# Arabidopsis thaliana AKRP – Ankyrin repeat domain-containing protein, chloroplastic [Q05753]

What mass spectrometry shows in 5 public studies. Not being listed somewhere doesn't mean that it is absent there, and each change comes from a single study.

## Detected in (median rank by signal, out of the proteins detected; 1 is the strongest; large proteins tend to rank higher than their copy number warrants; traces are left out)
- whole plant; rank 3200 of 10000 (1 study)
- seedling; rank 4200 of 6100 (1 study)

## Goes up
- heterozygous uS10c deletion vs wild type [3-day-old Arabidopsis thaliana seedlings]: quantified only in uS10c het (n=3)
- lon1-1 mutant vs wild type Col-0 [8-day-old dark-grown seedlings of Arabidopsis thaliana]: 1.5× (n=3)
- carbon starvation vs control with carbon [Arabidopsis thaliana Col-0 plants]: 2.5× (n=4)
- carbon starvation vs control with carbon, in atg7 knockout [Arabidopsis thaliana plants]: 3.2× (n=4)